Bos taurus Beta-catenin-like protein 1 (CTNNBL1)

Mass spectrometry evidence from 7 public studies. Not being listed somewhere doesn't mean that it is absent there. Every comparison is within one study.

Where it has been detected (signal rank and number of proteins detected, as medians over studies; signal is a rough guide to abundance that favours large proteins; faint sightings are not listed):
• granulosa cells [rank 1100 of 4100 (1 study)]
• blastocyst [rank 1300 of 2300 (1 study)]
• submandibular gland [rank 1700 of 3100 (1 study)]
• testis [rank 2600 of 4400 (1 study)]
• anterior pituitary [rank 2400 of 3800 (1 study)]
• myoblasts [rank 3000 of 4800 (1 study)]
• kidney [rank 3500 of 5200 (1 study)]

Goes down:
• primary bovine myoblast lines derived from skeletal muscle and expanded in culture | conventional differentiation medium vs undifferentiated myoblasts in myoblast medium | 1.4x (n=2)